# EGY2, Probable zinc metalloprotease EGY2, chloroplastic in Oryza sativa

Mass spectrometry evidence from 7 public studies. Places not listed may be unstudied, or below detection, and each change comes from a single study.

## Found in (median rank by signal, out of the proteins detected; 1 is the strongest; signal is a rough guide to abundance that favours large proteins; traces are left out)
leaf (Oryza sativa with Magnaporthe oryzae) — #840 of 2300 (1 study)
leaf — #2100 of 6800 (6 studies, 130 to 3500)
seedling — #2300 of 4200 (1 study)

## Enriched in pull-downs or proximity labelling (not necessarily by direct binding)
pull-downs from native extracts of 2-week-old rice seedlings | pull-down from GPX1-overexpressing line vs wild type | 2.9x (n=3)